## LOC100784244 – MI domain-containing protein in Glycine max [I1K072]

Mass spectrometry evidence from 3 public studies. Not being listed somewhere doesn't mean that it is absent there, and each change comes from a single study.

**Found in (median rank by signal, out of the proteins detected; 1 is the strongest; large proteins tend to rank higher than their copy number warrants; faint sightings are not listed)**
  tofu	#770 of 1300 (1 study)
  leaf	#2500 of 7200 (1 study)
  root	#3500 of 5500 (1 study)

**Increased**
  roots including hypocotyl of 4-day-old soybean seedlings, cultivar Enrei; flooding (2 days) vs non-flooded, in wild type: 2.2× (n=3)